ND-51, NADH dehydrogenase [ubiquinone] flavoprotein 1, mitochondrial in Drosophila melanogaster

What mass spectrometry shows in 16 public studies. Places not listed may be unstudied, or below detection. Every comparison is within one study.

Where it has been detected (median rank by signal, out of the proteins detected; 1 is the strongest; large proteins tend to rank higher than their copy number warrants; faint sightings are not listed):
whole body — rank 120 of 4300 (2 studies, 100 to 140)
head — rank 170 of 5300 (3 studies, 160 to 220)
flight muscle — rank 130 of 2200 (1 study)
prepupa — rank 650 of 6900 (1 study)
midgut — rank 360 of 1900 (2 studies, 320 to 400)
larva — rank 820 of 5100 (2 studies, 800 to 830)
embryo — rank 540 of 1600 (1 study)
testis — rank 1700 of 5700 (1 study)
S2R+ cells — rank 2800 of 4200 (1 study)

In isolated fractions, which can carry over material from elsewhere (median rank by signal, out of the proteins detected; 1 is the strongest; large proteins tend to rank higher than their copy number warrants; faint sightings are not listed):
brain, mitochondria — rank 200 of 2000 (1 study)
Kc167 cells, nucleus — rank 350 of 3600 (1 study)

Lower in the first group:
POLγ exonuclease-deficient mtDNA mutator vs tamas wild-type control, in fat body of third instar Drosophila melanogaster larvae: 2.2x (n=4)
salm knockdown vs wild type, in indirect flight muscles of adult Drosophila melanogaster: 3.3x (n=2)
POLγ exonuclease-deficient mtDNA mutator vs tamas wild-type control, in whole third instar Drosophila melanogaster larvae: 2.9x (n=4)
Fl(2)d knockdown vs lacZ control knockdown, in Drosophila S2R+ cells: 1.7x (n=4)

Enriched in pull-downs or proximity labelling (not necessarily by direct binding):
Sickie co-immunoprecipitation vs mCherry control, in co-immunoprecipitates from Drosophila melanogaster tissue: quantified only in Sickie pull-down (n=3)

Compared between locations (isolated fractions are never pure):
jump muscle vs flight muscle, in Drosophila melanogaster: 13x lower (n=2)